Title: Compounds identified in crude ethyl acetate extracts of New Caledonian Euphorbiaceae plants

Plants of the spurge family (Euphorbiaceae) collected in New Caledonia, spanning many species, were extracted with ethyl acetate. The crude extracts were analysed by liquid chromatography with tandem mass spectrometry in positive ion mode. Compounds were named by matching their fragment spectra to reference libraries, a method that often cannot tell closely related isomers apart.

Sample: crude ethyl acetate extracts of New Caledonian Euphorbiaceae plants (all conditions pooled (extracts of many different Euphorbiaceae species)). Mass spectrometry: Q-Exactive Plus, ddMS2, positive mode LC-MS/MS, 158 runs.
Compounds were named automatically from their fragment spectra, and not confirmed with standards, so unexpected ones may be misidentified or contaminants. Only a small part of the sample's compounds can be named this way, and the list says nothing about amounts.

Name,Runs seen in
Loliolide,152/158
Dihydroactinidiolide,151/158
11-Oxo-alpha-amyrin,101/158
"3,4,5-Trimethoxyphenol",92/158
Syringaldehyde,80/158
Secoisolariciresinol,72/158
Brassicasterol,50/158
Coniferyl aldehyde,47/158
Ursolic acid,45/158
Katonic acid methyl ester,37/158
"1,4a-Dimethyl-9-oxo-7-propan-2-yl-3,4,10,10a-tetrahydro-2H-phenanthrene-1-carboxylic acid",34/158
Platanic acid,33/158
Syringic acid,32/158
22-Hydroxy-2-hopen-1-one,30/158
Sinapyl alcohol,27/158
Cleomiscosin A,24/158
Methyl betulonate,24/158
Santin,23/158
"6,7,8-Trimethoxycoumarin",22/158
N-Benzoylphenylalaninol,22/158
Pinocembrin,21/158
Dihydrokaempferol,19/158
Reticuline,18/158
Gallic acid,17/158
Xanthoxylin,17/158
Jasmonic acid,16/158
5-Methylmellein,15/158
Epigallocatechin,13/158
Fragransin B2,13/158
Scoparone,13/158
Hydroxytyrosol,11/158
"3,4-Dimethyl-2,5-bis(3,4,5-trimethoxyphenyl)oxolane",10/158
Sakuranetin,8/158
Sesamin,8/158
Tamarixetin,8/158
Zeatin,8/158

Loliolide and dihydroactinidiolide, both breakdown products of carotenoids, were found in nearly every extract. Pentacyclic triterpenoids of the ursane, oleanane and lupane types recur, as do syringyl-type phenylpropanoids, lignans and coumarins, which fits the medium-polarity compounds an ethyl acetate extraction recovers. Triterpenoid and lignan names in particular may stand for related isomers rather than the exact compound.